## PC 18:2_22:1

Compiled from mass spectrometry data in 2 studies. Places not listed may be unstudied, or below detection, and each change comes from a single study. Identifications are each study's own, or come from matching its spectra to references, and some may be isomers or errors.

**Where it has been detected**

• MCF-7 cells (Homo sapiens); 1 study
• A549 cells (Homo sapiens); 1 study

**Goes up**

• doxycycline vs no doxycycline, full-length NRF2 construct, in human A549 lung cancer cells with doxycycline-inducible NRF2 shRNA and rescue construct: 1.5-fold (n=4)